EP400 (E1A binding protein p400), Gallus gallus

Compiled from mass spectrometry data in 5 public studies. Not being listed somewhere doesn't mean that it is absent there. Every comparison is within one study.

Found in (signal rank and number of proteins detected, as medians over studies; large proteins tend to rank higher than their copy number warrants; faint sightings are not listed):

• bursa of Fabricius (Gallus gallus with Reticuloendotheliosis virus)  no. 1900 of 5600 (1 study)
• DT40 cells  no. 3100 of 6100 (1 study)
• midbrain  no. 3700 of 5800 (1 study)

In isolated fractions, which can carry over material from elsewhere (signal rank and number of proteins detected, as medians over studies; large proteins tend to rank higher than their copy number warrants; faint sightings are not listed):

• DT40 cells, chromatin  no. 720 of 4200 (1 study)

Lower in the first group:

• day 6 vs day 1 of chondrogenic culture [chondrogenic micromass cultures from chicken embryonic limb bud chondroprogenitor cells]: 1.6-fold (n=3)